Uncharacterized protein (LOC100818805) in Glycine max

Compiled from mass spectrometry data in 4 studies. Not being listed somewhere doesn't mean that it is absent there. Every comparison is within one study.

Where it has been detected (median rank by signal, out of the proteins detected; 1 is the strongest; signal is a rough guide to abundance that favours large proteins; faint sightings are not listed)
* radicle | #1200 of 3100 (1 study)
* leaf | #2400 of 4500 (2 studies, 650 to 4200)

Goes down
* flooding (2 days) vs non-flooded, in mutant line [roots including hypocotyl of 4-day-old soybean seedlings, flooding-tolerant mutant line]: 3.5-fold (n=3)